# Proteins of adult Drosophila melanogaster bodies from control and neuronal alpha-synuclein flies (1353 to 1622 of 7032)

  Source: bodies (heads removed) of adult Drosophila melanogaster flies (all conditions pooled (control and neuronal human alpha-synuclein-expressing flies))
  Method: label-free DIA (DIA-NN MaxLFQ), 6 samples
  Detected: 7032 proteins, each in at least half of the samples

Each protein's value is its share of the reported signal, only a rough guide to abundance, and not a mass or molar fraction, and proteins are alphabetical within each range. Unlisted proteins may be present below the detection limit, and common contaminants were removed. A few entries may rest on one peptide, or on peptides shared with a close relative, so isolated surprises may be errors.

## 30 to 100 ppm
Gene name,Protein
10737,"Uncharacterized protein, isoform T"
38C.55,Lysosomal Pro-X carboxypeptidase
Acat2,Uncharacterized protein
Acsx3,Acyl-CoA synthetase X3
AIMP1,AaRS-interacting multifunctional protein 1
Alp2,Alkaline phosphatase
Alp6,Alkaline phosphatase
Ank,"Ankyrin, isoform B"
Ank2,"Ankyrin 2, isoform U"
anon-EST:Posey66,"Uncharacterized protein, isoform B"
anon-WO0118547.410,60S ribosome subunit biogenesis protein NIP7 homolog
anon-WO0140519.132,Glyceraldehyde-3-phosphate dehydrogenase
anon-WO0140519.178,Citrate synthase
anon-WO0140519.212,GH14048p
AP-1gamma,AP-1 complex subunit gamma
ApepP,Xaa-Pro aminopeptidase ApepP
Apoltp,Apolipoprotein lipid transfer particle
Arc1,Activity-regulated cytoskeleton associated protein 1
Arf6,ADP-ribosylation factor 6
Atg16,"Autophagy-related 16, isoform F"
ATPW,"ATP synthase subunit s, mitochondrial"
axo,Axotactin
b,"Black, isoform A"
BEST:LD29996,GH21273p
beta'COP,Coatomer subunit beta'
beta-PheRS,Phenylalanine--tRNA ligase beta subunit
bou,UPAR/Ly6 domain-containing protein bou
bs30h03.y1,AT18965p
bs33f06.y1,Uncharacterized protein
bur,Glutamine amidotransferase
CAHbeta,Carbonic anhydrase
CalpA,Calpain-A
Calx,"Na/Ca-exchange protein, isoform G"
CanB2,Calcineurin subunit B type 2
cass,Apoptosis inhibitor 5 homolog
Cbs,Cystathionine beta-synthase
Cdc42,Cdc42 homolog
Cftr,"CF transmembrane conductance regulator, isoform A"
CG13364,Translation machinery-associated protein 7 homolog
CG17926,"Uncharacterized protein, isoform H"
CG18680,Fatty acyl-CoA reductase
CG2691,RRP12-like protein
CG32780,Oligopeptide transporter 1
CG5329,Uncharacterized protein
CG7483,Eukaryotic initiation factor 4A-III
CG8154,"Uncharacterized protein, isoform M"
CG8399,Putative ferric-chelate reductase 1 homolog
Coa7,Cytochrome c oxidase assembly factor 7 homolog
Cpr62Bc,"Cuticular protein 62Bc, isoform A"
Cpr64Aa,Cuticular protein 64Aa
CSN6,COP9 signalosome complex subunit 6
CT19169,GH09241p
CT35755,FI06453p
Cyp28a5,Probable cytochrome P450 28a5
Cyp305a1,Probable cytochrome P450 305a1
Cyp4e2,Cytochrome P450 4e2
cyri,GH09096p
Daao1,RE49860p
deltaCOP,Coatomer subunit delta
Dera,2-deoxy-D-ribose 5-phosphate aldolase
Dhc93AB,"Dynein heavy chain at 93AB, isoform C"
Dhod,"Dihydroorotate dehydrogenase (quinone), mitochondrial"
Dmel\CG10132,GH25853p
Dmel\CG10472,RE65433p
Dmel\CG1105,LD44267p
Dmel\CG11444,GM14292p
Dmel\CG11857,"Uncharacterized protein, isoform C"
Dmel\CG1208,"Uncharacterized protein, isoform C"
Dmel\CG12355,"Uncharacterized protein, isoform B"
Dmel\CG12902,AT11401p
Dmel\CG14439,LP14756p
Dmel\CG14442,"Uncharacterized protein, isoform A"
Dmel\CG1486,Pyridoxal-dependent decarboxylase domain-containing protein 1
Dmel\CG15211,RE01453p
Dmel\CG15717,CG15717-PA
Dmel\CG1637,Purple acid phosphatase
Dmel\CG16787,FI07217p
Dmel\CG16826,"Uncharacterized protein, isoform A"
Dmel\CG17549,GH19142p
Dmel\CG17560,Fatty acyl-CoA reductase
Dmel\CG17691,"2-oxoisovalerate dehydrogenase subunit beta, mitochondrial"
Dmel\CG18301,Lipase
Dmel\CG18327,"Uncharacterized protein, isoform A"
Dmel\CG18662,Sex-regulated protein janus-B
Dmel\CG3097,RE43153p
Dmel\CG31087,"Uncharacterized protein, isoform A"
Dmel\CG34026,GEO11136p1
Dmel\CG3517,LP03867p
Dmel\CG3534,Xylulose kinase
Dmel\CG3842,GH10714p
Dmel\CG3987,GH09123p
Dmel\CG4239,GH25683p
Dmel\CG43111,Seminal fluid protein
Dmel\CG4390,S-formylglutathione hydrolase
Dmel\CG4829,"Uncharacterized protein, isoform B"
Dmel\CG5377,FI07666p
Dmel\CG5554,Thioredoxin-related transmembrane protein 1
Dmel\CG5567,FI11325p
Dmel\CG5612,RH40246p
Dmel\CG5618,LP10922p
Dmel\CG6071,Aminopeptidase N
Dmel\CG6225,RE14195p
Dmel\CG6484,GH21490p
Dmel\CG7054,GH14779p
Dmel\CG7309,Protein I'm not dead yet
Dmel\CG8613,RE10908p
Dmel\CG8915,FI18001p1
Dmel\CG9259,IP12580p1
Dmel\CG9372,Phenoloxidase-activating factor 2
Dmel\CG9459,Elongation of very long chain fatty acids protein
Dmel\CG9903,P3 protein
dMEMO,Protein MEMO1
Drp1,Dynamin-1-like protein
eca,Transmembrane emp24 domain-containing protein eca
Egfr,Epidermal growth factor receptor
eIF3d1,Eukaryotic translation initiation factor 3 subunit D-1
eIF3e,Eukaryotic translation initiation factor 3 subunit E
eIF3f1,Eukaryotic translation initiation factor 3 subunit F-1
eIF3g1,Eukaryotic translation initiation factor 3 subunit G-1
eIF3j,Eukaryotic translation initiation factor 3 subunit J
eIF4E1,Eukaryotic translation initiation factor 4E1
EMC1,ER membrane protein complex subunit 1
EndoA,Endophilin-A
ens,"Ensconsin, isoform F"
eRF3,"Eukaryotic translation release factor 3, isoform A"
Fas3,Fasciclin-3
Fdx2,"Adrenodoxin-like protein 2, mitochondrial"
Fitm2,Acyl-coenzyme A diphosphatase FITM2
Fkbp39,39 kDa FK506-binding nuclear protein
Flo1,Flotillin-1
Fpps,Farnesyl pyrophosphate synthase
fray,Non-specific serine/threonine protein kinase
Gal,Acid beta-galactosidase
Gcat,"2-amino-3-ketobutyrate coenzyme A ligase, mitochondrial"
GCC185,FI04457p
GILT1,GILT-like protein 1
gish,"Gilgamesh, isoform L"
GstD5,Glutathione S-transferase D5
GstE13,"Glutathione S transferase E13, isoform A"
HDAC6,"Histone deacetylase 6, isoform G"
Hgd,"Homogentisate 1,2-dioxygenase"
Hmgs,3-hydroxy-3-methylglutaryl coenzyme A synthase
Ho,Heme oxygenase
Hrb98DE,Heterogeneous nuclear ribonucleoprotein A1
hzg,Phosphatase Herzog
ics,"Icarus, isoform A"
Idgf3,Chitinase-like protein Idgf3
Ifrd1,Interferon-related developmental regulator 1
Ilk,"Integrin linked kinase, isoform A"
Inx3,Innexin inx3
janA,Sex-regulated protein janus-A
jar,Myosin heavy chain 95F
Jhbp7,Juvenile hormone binding protein 7
JhI-26,Juvenile hormone-inducible protein 26
Jon25Biii,Jonah 25Biii
Jon65Ai,"Jonah 65Ai, isoform A"
Jupiter,Microtubule-associated protein Jupiter
kcc,"Kazachoc, isoform G"
Khc,Kinesin heavy chain
kl-3,Male fertility factor kl3
kra,Protein krasavietz
l(2)gd1,Coiled-coil and C2 domain-containing protein 1-like
l(2)gl,Lethal(2) giant larvae protein
Lasp,LIM and SH3 domain protein Lasp
Liprin-alpha,"Liprin-alpha, isoform E"
Lk,Leucokinin
Lmpt,"Limpet, isoform K"
Lnpk,Endoplasmic reticulum junction formation protein lunapark
Lon,"Lon protease homolog, mitochondrial"
LysRS,Lysine--tRNA ligase
M1BP,LD30467p
Mal-A3,Maltase A3
Mal-A5,alpha-glucosidase
MCTS1,Malignant T-cell-amplified sequence 1 homolog
Mdr65,Multidrug resistance protein homolog 65
mEFTu2,"Elongation factor Tu, mitochondrial"
MESK2,GH09802p
mew,Integrin alpha-PS1
mgl,"Megalin, isoform A"
mRpL9,Large ribosomal subunit protein bL9m
msk,D-Importin 7/RanBP7
Msp300,"Muscle-specific protein 300 kDa, isoform G"
Nak,"Numb-associated kinase, isoform A"
Naprt,Nicotinate phosphoribosyltransferase
Naxd,ATP-dependent (S)-NAD(P)H-hydrate dehydratase
ND-49L,Complex I-49kD
ND-MWFE,Complex I-MWFE
Nepl15,FI07649p
Nepl21,Neprilysin-like 21
NEST:bs18d12,FI08446p
Neurochondrin,Neurochondrin homolog
Npl4,Nuclear protein localization protein 4 homolog
Nrd1,FI23714p1
Nrx-IV,Neurexin-4
Nt5c,FI20020p1
NT5E-2,"Ecto-5'-nucleotidase 2, isoform A"
nudC,Nuclear migration protein nudC
Nup54,Probable nucleoporin Nup54
Obp56d,General odorant-binding protein 56d
Obp99a,General odorant-binding protein 99a
osy,"Oskyddad, isoform A"
p38b,Mitogen-activated protein kinase p38b
p47,NSFL1 cofactor p47
P5cr-2,Pyrroline-5-carboxylate reductase
path,Proton-coupled amino acid transporter-like protein pathetic
Pdpr,FI22513p1
Pect,CTP:phosphoethanolamine cytidylyltransferase
Pepck1,Phosphoenolpyruvate carboxykinase [GTP]
Pepck2,Phosphoenolpyruvate carboxykinase (GTP)
Pgm2a,Phosphoglucomutase 2a
PhKgamma,Phosphorylase kinase
Pis,CDP-diacylglycerol--inositol 3-phosphatidyltransferase
Pisd,"Phosphatidylserine decarboxylase proenzyme, mitochondrial"
Pka-C3,cAMP-dependent protein kinase catalytic subunit 3
Pmi,"Transmembrane protein 11 homolog, mitochondrial"
Pmm2,Phosphomannomutase
Ppox,Protoporphyrinogen oxidase
prc,Pericardin
Prip,MIP17260p
Prx1,thioredoxin-dependent peroxiredoxin
ps,RNA-binding protein Pasilla
Pu,GTP cyclohydrolase 1
Qsox1,Sulfhydryl oxidase
Rbp1,RNA-binding protein 1
rept,RuvB-like helicase 2
RhoL,Ras-like GTP-binding protein RhoL
Rm62,ATP-dependent RNA helicase p62
ry,Xanthine dehydrogenase
S-Lap5,Cysteinylglycine-S-conjugate dipeptidase
sals,"Sarcomere length short, isoform B"
Sams,S-adenosylmethionine synthase
Scp2,Calcium-binding protein
SdhBL,"Succinate dehydrogenase [ubiquinone] iron-sulfur subunit, mitochondrial"
Sec23,Protein transport protein SEC23
Sfp35C,RT04067p
Sfp84E,Seminal fluid protein 84E
Sfxn2,Sideroflexin-2
SLIRP1,GEO13361p1
sm,"Smooth, isoform T"
SmydA-2,"SET and MYND domain containing, arthropod-specific, member 2"
sni,LD36273p
SNRPG,Probable small nuclear ribonucleoprotein G
Snx1,FI18122p1
Sod3,Extracellular superoxide dismutase [Cu-Zn]
Spn28B,"Serpin 28B, isoform A"
Spn42Da,Serpin 4
Spn55B,SD11922p
ste24a,CAAX prenyl protease
sun,Protein stunted
Synd,"Syndapin, isoform C"
tho2,THO complex subunit 2
Tim17b,"Translocase of the inner mitochondrial membrane 17b, isoform A"
Tmem208,Transmembrane protein 208
TRAM,Translocating chain-associated membrane protein
Trp1,Translocation protein SEC62
Tsf2,Transferrin 2
Tsp42Ea,Tetraspanin
Ubc10,Ubiquitin-conjugating enzyme E2-18 kDa
Ubc4,Ubiquitin-conjugating enzyme E2-22 kDa
ubl,Ubiquitin-like protein 5
Uggt,UDP-glucose:glycoprotein glucosyltransferase
Vajk3,HL02234p
ValRS,Valyl-tRNA synthetase
Vps26,Vacuolar protein sorting-associated protein 26
Vps29,Vacuolar protein sorting-associated protein 29
Vps35,Vacuolar protein sorting-associated protein 35
Wbp2,"WW domain binding protein 2, isoform E"
wdb,"Widerborst, isoform H"
yellow-c,Protein yellow
Zn72D,"Zinc-finger protein at 72D, isoform B"